Title: Homo sapiens Atypical kinase COQ8A, mitochondrial (COQ8A) (entries 1 to 274 of 549)

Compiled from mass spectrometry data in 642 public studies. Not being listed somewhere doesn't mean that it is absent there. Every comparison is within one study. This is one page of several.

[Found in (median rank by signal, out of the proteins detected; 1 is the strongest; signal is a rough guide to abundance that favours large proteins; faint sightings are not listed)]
  soleus muscle [#200 of 4700 (2 studies, 96 to 300)]
  skeletal muscle fibers [#230 of 2200 (7 studies, 190 to 290)]
  left atrium [#360 of 5300 (1 study)]
  LP-1 cells [#460 of 8100 (1 study)]
  type 1 skeletal muscle fibers [#220 of 1900 (1 study)]
  skeletal muscle [#240 of 2100 (17 studies, middle half 200 to 300)]
  right atrium [#400 of 5200 (2 studies, 370 to 420)]
  muscle-tendon tissue [#310 of 3000 (1 study)]
  heart left ventricle [#340 of 3100 (5 studies, 290 to 870)]
  type 2 skeletal muscle fibers [#270 of 1900 (1 study)]
  occipital artery [#410 of 4200 (1 study)]
  right ventricle myocardium [#340 of 2600 (1 study)]
  OPM-2 cells [#660 of 8100 (1 study)]
  left ventricle [#520 of 5000 (5 studies, 310 to 1100)]
  left ventricle myocardium [#410 of 2700 (3 studies, 360 to 420)]
  right atrial appendage [#560 of 3900 (1 study)]
  left atrial appendage [#440 of 2200 (1 study)]
  interventricular septum [#720 of 5400 (1 study)]
  myocardium [#540 of 2800 (1 study)]
  Flp-In T-REx 293 cells [#930 of 8300 (1 study)]
  heart [#570 of 2800 (5 studies, 170 to 1000)]
  exocrine pancreas [#950 of 5800 (2 studies, 890 to 1000)]
  D283 Med cells [#1400 of 9600 (1 study)]
  acute myeloid leukemia cells [#1000 of 4300 (1 study)]
  kidney tubules [#1100 of 5000 (1 study)]
  PeTa cells [#960 of 3700 (1 study)]
  cardiac microtissues [#840 of 2800 (1 study)]
  skin tumor [#1300 of 6500 (1 study)]
  MKL-1 cells (Homo sapiens with Merkel cell polyomavirus) [#1000 of 3900 (1 study)]
  LS174T cells [#1300 of 6000 (1 study)]
  AML blasts [#1300 of 5800 (2 studies, 1000 to 1500)]
  T-REx-293 cells [#1500 of 7100 (2 studies, 1400 to 1500)]
  HEK293 Flp-In cells [#1600 of 8400 (1 study)]
  WaGa cells (Homo sapiens with Merkel cell polyomavirus) [#1100 of 4200 (1 study)]
  pancreas [#1200 of 4500 (5 studies, 1000 to 1200)]
  colorectal adenoma [#1300 of 5200 (2 studies, 960 to 1600)]
  kidney tubulointerstitium [#1500 of 6800 (1 study)]
  OCI-AML5 cells [#1400 of 5900 (1 study)]
  SK-N-BE(2) cells [#1500 of 6600 (2 studies, 1400 to 1500)]
  ME-1 cells [#1400 of 5800 (1 study)]
  bronchial epithelial cells [#1100 of 3700 (1 study)]
  peripheral blood leukemia cells [#1500 of 5600 (3 studies, 1200 to 1800)]
  adrenal gland [#1600 of 6300 (3 studies, 1200 to 1600)]
  LS180 cells [#2100 of 11000 (1 study)]
  SW1463 cells [#1900 of 8600 (1 study)]
  Merkel cell carcinoma xenograft tumor (Homo sapiens with Mus musculus) [#2100 of 11000 (1 study)]
  temporal artery [#1300 of 4200 (1 study)]
  KYSE-270 cells [#1900 of 8300 (1 study)]
  adipocytes [#1300 of 3700 (2 studies, 1000 to 1500)]
  peripheral blood AML blasts [#1600 of 5500 (1 study)]
  LNCaP cells [#1700 of 6100 (6 studies, 870 to 1900)]
  LUHMES cells [#1500 of 4700 (2 studies, 1400 to 1600)]
  colon goblet cells [#1800 of 6800 (1 study)]
  medulloblastoma [#1900 of 7700 (2 studies, 1400 to 2400)]
  OCI-AML2 cells [#1700 of 6100 (1 study)]
  CD34+ bone marrow cells [#1400 of 4100 (1 study)]
  transplanted colon organoids [#1600 of 4700 (1 study)]
  thoracic aorta [#1900 of 6800 (1 study)]
  peripheral blood leukocytes [#1500 of 4100 (1 study)]
  pancreatic islets [#1600 of 4700 (3 studies, 1100 to 2200)]
  liver spheroids [#1800 of 5900 (1 study)]
  breast [#2000 of 7300 (1 study)]
  kidney cortex [#1900 of 6200 (1 study)]
  HD-MB03 cells [#1600 of 4300 (2 studies, 1400 to 1700)]
  22Rv1 cells [#1900 of 6300 (4 studies, 780 to 2800)]
  primary hepatocytes [#1800 of 5400 (2 studies, 1600 to 1900)]
  hepatocyte spheroids [#1400 of 3200 (3 studies, 1000 to 1600)]
  HepG2 cells [#1900 of 6400 (18 studies, middle half 1700 to 2200)]
  SIG-M5 cells [#1900 of 5800 (1 study)]
  MEG-01 cells [#2100 of 7300 (2 studies, 1600 to 2600)]
  leukemic stem/progenitor cells [#2200 of 7800 (1 study)]
  anterior lens capsule [#1800 of 5500 (1 study)]
  AML cells [#1900 of 5800 (4 studies, 1300 to 2600)]
  Caco-2 cells [#1800 of 5200 (5 studies, 1400 to 5000)]
  SKM-1 cells [#2000 of 6000 (1 study)]
  BE(2)-C cells [#1900 of 5400 (2 studies, 1800 to 2000)]
  naive T cells [#1900 of 5400 (1 study)]
  PLB-985 cells [#2000 of 5900 (1 study)]
  HEK293 cells [#2100 of 6600 (39 studies, middle half 1700 to 2400)]
  mobilized peripheral blood CD34+ cells [#2400 of 8300 (1 study)]
  liver [#1800 of 4700 (19 studies, middle half 1500 to 2100)]
  H460 cells [#2100 of 6500 (1 study)]
  CD34+ hematopoietic stem/progenitor cells [#2200 of 7000 (1 study)]
  colon organoids [#2300 of 7500 (1 study)]
  cerebellum [#1600 of 3700 (4 studies, 1500 to 2100)]
  hepatocytes [#1600 of 3500 (7 studies, 990 to 2100)]
  HepAD38 cells [#1800 of 4400 (1 study)]
  prostate tumor orthograft (Homo sapiens with Mus musculus) [#1500 of 3000 (1 study)]
  293T cells [#2300 of 7600 (1 study)]
  1321N1 cells [#2800 of 11000 (1 study)]
  PSN1 cells [#2500 of 8900 (1 study)]
  medulloblastoma tumor [#2500 of 8300 (1 study)]
  293T cells (Homo sapiens with Severe acute respiratory syndrome coronavirus 2) [#2400 of 7600 (1 study)]
  prostate cancer cells [#2000 of 5500 (2 studies, 940 to 3100)]
  enteroids [#2200 of 6300 (1 study)]
  jejunal mucosa [#2200 of 6400 (1 study)]
  NUGC-4 cells [#1300 of 2300 (1 study)]
  SK-N-BE(2) cells (Homo sapiens with Human alphaherpesvirus 3) [#2100 of 5600 (1 study)]
  HepaRG cells [#1400 of 2400 (1 study)]
  SK-N-BE(2)-C cells [#1900 of 4700 (1 study)]
  bone marrow plasma cells [#1900 of 4900 (2 studies, 1400 to 2500)]
  neuroblastoma cells [#1700 of 3800 (1 study)]
  liver metastasis [#2400 of 7000 (1 study)]
  Huh7 cells (Homo sapiens with Severe acute respiratory syndrome coronavirus 2) [#2500 of 7600 (1 study)]
  LNCaP AI cells [#2300 of 6700 (1 study)]
  HEL cells [#2100 of 5500 (1 study)]
  temporal cortex [#2000 of 4800 (2 studies, 1900 to 2000)]
  MM.1S cells [#2200 of 5900 (7 studies, 1900 to 3100)]
  Kasumi-1 cells [#2000 of 5000 (2 studies, 1900 to 2200)]
  NBL-S cells [#1800 of 3900 (1 study)]
  MV4-11 cells [#2400 of 7000 (4 studies, 2300 to 2500)]
  MOLM-13 cells [#2600 of 7600 (2 studies, 2300 to 2800)]
  EOL-1 cells [#2200 of 5900 (1 study)]
  ML-2 cells [#2200 of 5800 (1 study)]
  GSC456 glioblastoma stem cells [#2500 of 7000 (1 study)]
  SK-BR-3 cells [#2000 of 4500 (2 studies, 1900 to 2100)]
  memory T cells [#2200 of 5500 (1 study)]
  HEK293A cells [#2000 of 4400 (1 study)]
  HEK293T cells [#2300 of 6000 (32 studies, middle half 2000 to 2500)]
  KCNR cells [#2800 of 8700 (1 study)]
  pancreatic cancer cells [#2400 of 6300 (3 studies, 1800 to 3300)]
  CD4+ T cells [#2700 of 7700 (2 studies, 1900 to 3400)]
  H441 cells [#2700 of 7700 (2 studies, 2500 to 2800)]
  OE19 cells [#1700 of 3200 (1 study)]
  kidney [#2000 of 4200 (4 studies, 1200 to 2500)]
  COR-L24 cells [#2900 of 8500 (1 study)]
  iPSC-derived astrocytes [#2400 of 6000 (2 studies, 1800 to 3000)]
  colorectal cancer organoids [#2500 of 6300 (2 studies, 1800 to 3100)]
  perirhinal cortex [#2200 of 4900 (1 study)]
  lymphoma cell lines [#3000 of 9100 (1 study)]
  bile duct [#2100 of 4600 (1 study)]
  exocrine pancreas parenchyma [#1600 of 2500 (1 study)]
  patient-derived tumoroids [#2600 of 6600 (1 study)]
  NALM-6 cells [#2900 of 8100 (1 study)]
  HL-60 cells [#2400 of 5500 (4 studies, 1400 to 3700)]
  RPMI-8226 cells [#2500 of 6200 (2 studies, 2200 to 2800)]
  MCF10A cells [#2700 of 7200 (5 studies, 1900 to 3600)]
  OCI-AML3 cells [#2300 of 5100 (2 studies, 1800 to 2800)]
  dentate gyrus [#2200 of 4900 (1 study)]
  NCI-H929 cells [#3000 of 8500 (1 study)]
  PC-3 cells [#2700 of 7200 (6 studies, 1800 to 4100)]
  KMS-34 cells [#2200 of 4700 (1 study)]
  KM12SM cells [#2700 of 6700 (1 study)]
  Flp-In 293 cells [#2800 of 7700 (1 study)]
  TT cells [#2900 of 8100 (1 study)]
  osteosarcoma cells [#2800 of 7100 (1 study)]
  HMy2.C1R cells [#2900 of 7700 (1 study)]
  Purkinje cells [#1900 of 3400 (1 study)]
  SET-2 cells [#2500 of 5900 (1 study)]
  subcutaneous adipose tissue [#2300 of 4800 (2 studies, 1500 to 3000)]
  jejunal enteroids [#2700 of 6700 (1 study)]
  vertebra bone marrow [#2500 of 5400 (1 study)]
  white matter [#2800 of 6900 (1 study)]
  ReN-derived astrocytes [#1600 of 2300 (1 study)]
  KG-1 cells [#2600 of 6000 (1 study)]
  TEX cells [#2800 of 6800 (1 study)]
  mitral valve [#1800 of 3000 (1 study)]
  HT-29 cells [#3200 of 9100 (3 studies, 2900 to 4200)]
  visceral adipose tissue [#1700 of 2500 (1 study)]
  cerebral cortex [#2500 of 5500 (3 studies, 2100 to 3700)]
  esophagus [#2600 of 5800 (3 studies, 790 to 3300)]
  occipital cortex [#2100 of 3800 (1 study)]
  high-grade glioma [#2300 of 4600 (1 study)]
  PL-21 cells [#2600 of 5700 (1 study)]
  pancreatic stroma [#2500 of 5300 (1 study)]
  Huh7 xenograft tumor (Homo sapiens with Mus musculus) [#2300 of 4400 (1 study)]
  NB4 cells [#2700 of 6000 (1 study)]
  cardiac organoids [#2500 of 5000 (2 studies, 900 to 4000)]
  KM12L4a cells [#2600 of 5600 (1 study)]
  colorectal tumor [#2700 of 6100 (3 studies, 2200 to 3700)]
  skin [#2500 of 5000 (2 studies, 1700 to 3300)]
  jejunal enterocytes [#2800 of 6200 (1 study)]
  THP-1 macrophages [#2700 of 5500 (5 studies, 2200 to 3600)]
  NLF cells [#2100 of 3600 (1 study)]
  NB1 cells [#3300 of 8300 (2 studies, 2800 to 3700)]
  colon mucosa [#2500 of 4900 (1 study)]
  iPSC-derived macrophages [#3500 of 9100 (1 study)]
  iPSC-derived neurons [#3000 of 6800 (6 studies, 2400 to 4900)]
  MDA-MB-468 cells [#3800 of 11000 (1 study)]
  temporal lobe [#2200 of 3800 (1 study)]
  NCI-H660 cells [#3500 of 9500 (1 study)]
  OE33 cells [#2200 of 3700 (1 study)]
  synovial membrane [#3000 of 7000 (1 study)]
  KM12C cells [#3000 of 6800 (1 study)]
  ovarian tumor [#3100 of 7300 (3 studies, 2200 to 3600)]
  IMR-32 cells [#2100 of 3200 (1 study)]
  K562 cells [#3100 of 7100 (13 studies, middle half 2900 to 3600)]
  embryoid bodies [#3600 of 9500 (1 study)]
  colon [#2500 of 4400 (4 studies, 1800 to 3100)]
  rectal cancer [#2400 of 4000 (1 study)]
  A549-ACE2 cells [#2700 of 5100 (1 study)]
  MIA PaCa-2 cells [#2900 of 6100 (8 studies, middle half 2300 to 3200)]
  proximal tubular epithelial cells [#3000 of 6400 (1 study)]
  brainstem [#2400 of 4000 (1 study)]
  monocyte-derived macrophages [#3000 of 6200 (2 studies, 2100 to 3900)]
  peripheral blood mononuclear cells [#3000 of 6100 (4 studies, 2000 to 3800)]
  RS4;11 cells [#2900 of 5800 (1 study)]
  CD3+ T cells [#2100 of 3100 (1 study)]
  Capan-2 cells [#2700 of 4900 (1 study)]
  RC-K8 cells [#3400 of 7800 (1 study)]
  OVSAHO cells [#2700 of 5000 (1 study)]
  THP-1 cells [#2800 of 5500 (10 studies, middle half 2200 to 3100)]
  imBMEP-A cells [#2300 of 3500 (1 study)]
  parietal cortex [#2300 of 3700 (1 study)]
  regulatory T cells [#2200 of 3100 (1 study)]
  cultured adipocytes [#3000 of 6000 (1 study)]
  skeletal muscle myotubes [#2200 of 3300 (1 study)]
  Hep3B2.1-7 cells [#3200 of 6600 (1 study)]
  brain [#2800 of 5100 (3 studies, 2100 to 2800)]
  KBM-7 cells [#3400 of 7500 (1 study)]
  PNT1A cells [#2900 of 5300 (1 study)]
  MAST109 cells [#3700 of 8700 (1 study)]
  QBI-293 cells [#3300 of 7000 (1 study)]
  iPSC-derived microglia [#3200 of 6500 (3 studies, 900 to 4200)]
  MCF-7 cells [#3500 of 7900 (8 studies, middle half 3400 to 3700)]
  A549-ACE2 cells (Homo sapiens with Severe acute respiratory syndrome coronavirus 2) [#2900 of 5200 (1 study)]
  breast tumor [#3000 of 5700 (2 studies, 2300 to 3700)]
  pelvis bone marrow [#3000 of 5500 (1 study)]
  THP-1 cells (Homo sapiens with Semliki Forest virus) [#2800 of 4900 (1 study)]
  Huh7 cells (Homo sapiens with SARS coronavirus) [#3300 of 6500 (1 study)]
  prefrontal cortex [#3800 of 8500 (1 study)]
  iPSC-derived cardiomyocytes [#3200 of 6200 (3 studies, 2700 to 3500)]
  KG-1a cells [#3200 of 6000 (1 study)]
  T-ALL cells [#3500 of 7500 (1 study)]
  A375 cells [#3300 of 6500 (8 studies, middle half 2900 to 3900)]
  diffuse intrinsic pontine glioma cells [#2500 of 3800 (1 study)]
  premotor cortex [#2500 of 3700 (1 study)]
  T24 cells [#3200 of 6100 (2 studies, 1400 to 5000)]
  CA1 region of hippocampus [#3000 of 5300 (1 study)]
  prostate cancer organoids [#3500 of 7100 (1 study)]
  Huh7 cells (Homo sapiens with MERS coronavirus) [#3500 of 6900 (1 study)]
  SH-SY5Y cells [#3600 of 7500 (11 studies, middle half 3200 to 4600)]
  THP-1 macrophages (Homo sapiens with Vaccinia virus) [#3600 of 7200 (1 study)]
  pelvis [#3100 of 5400 (1 study)]
  Mast97 cells [#3900 of 8700 (1 study)]
  lung [#4000 of 8800 (3 studies, 3800 to 5300)]
  Huh7 cells [#3700 of 7600 (7 studies, 2000 to 3900)]
  head and neck squamous cell carcinoma tumor [#4100 of 9200 (1 study)]
  cultured cancer cells [#3900 of 8300 (1 study)]
  nasal mucosa [#2700 of 4000 (1 study)]
  MD55A3 cells [#3700 of 7700 (1 study)]
  entorhinal cortex [#3000 of 4800 (1 study)]
  GP2d cells [#3400 of 6200 (1 study)]
  OECM-1 cells [#3500 of 6700 (1 study)]
  MM6 cells [#3300 of 5900 (1 study)]
  hippocampus [#3100 of 5000 (2 studies, 2700 to 3500)]
  induced neurons [#3800 of 7600 (3 studies, 2400 to 4700)]
  KURAMOCHI cells [#3100 of 5100 (1 study)]
  U-937 cells [#3500 of 6400 (3 studies, 3000 to 3700)]
  PANC-1 cells [#3900 of 7800 (1 study)]
  CD4+CCR6+ T cells [#3100 of 5000 (1 study)]
  stem cell-derived cardiomyocyte aggregates [#2800 of 4000 (1 study)]
  HT-1080 cells [#4100 of 8500 (2 studies, 3500 to 4700)]
  AMO-1 cells [#3200 of 5300 (1 study)]
  MEL202 R625G-DEG cells [#3900 of 7900 (1 study)]
  gastric cancer cell lines [#3900 of 7500 (1 study)]
  EBC-1 cells [#3800 of 7100 (1 study)]
  CaOV3 cells [#3200 of 5000 (1 study)]
  MUTZ-3 cells [#2900 of 4200 (1 study)]
  IGROV1 cells [#3200 of 5200 (1 study)]
  skull [#3200 of 5100 (1 study)]
  intestinal epithelial cell monolayers [#3400 of 5500 (1 study)]
  stem cell-derived islets [#3100 of 4700 (1 study)]
  JJN-3 cells [#4200 of 8400 (1 study)]
  HEL92.1.7 cells [#3500 of 5800 (1 study)]
  substantia nigra [#3300 of 5200 (1 study)]
  KM12 cells [#3400 of 5500 (2 studies, 2300 to 4500)]
  H1299 cells [#4000 of 7500 (2 studies, 3700 to 4300)]
  Mono-Mac-6 cells [#3600 of 6000 (1 study)]
  HCT116 cells [#3900 of 7200 (13 studies, middle half 3400 to 4200)]
  cortical organoids [#3400 of 5400 (2 studies, 3000 to 3900)]
  embryonic stem cells [#3900 of 7200 (3 studies, 3100 to 5700)]
  Ewing sarcoma xenograft tumors (Homo sapiens with Mus musculus) [#3500 of 5600 (1 study)]
  SNU-423 cells [#3800 of 6600 (1 study)]